SAOUHSC_01768 DNA-3-methyladenine glycosylase I in Staphylococcus aureus

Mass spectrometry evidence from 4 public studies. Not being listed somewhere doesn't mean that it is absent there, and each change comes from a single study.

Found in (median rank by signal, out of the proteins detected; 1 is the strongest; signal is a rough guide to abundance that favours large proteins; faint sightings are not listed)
* cultured cells: #880 of 1600 (3 studies, 860 to 990)

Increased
* 3.13 µM I16 vs DMSO, exponential phase [Staphylococcus aureus NCTC 8325 cultures in exponential growth phase]: 1.8-fold (n=3)

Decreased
* monensin-resistant mutant 1 vs susceptible parent strain [Staphylococcus aureus USA300 JE2 strains grown in Mueller-Hinton broth]: 1.6-fold (n=2)
* monensin-resistant mutant 2 vs susceptible parent strain [Staphylococcus aureus USA300 JE2 strains grown in Mueller-Hinton broth]: 2.3-fold (n=2)
* monensin-resistant mutant 3 vs susceptible parent strain [Staphylococcus aureus USA300 JE2 strains grown in Mueller-Hinton broth]: 2.6-fold (n=2)
* monensin-resistant mutant 4 vs susceptible parent strain [Staphylococcus aureus USA300 JE2 strains grown in Mueller-Hinton broth]: 2.3-fold (n=2)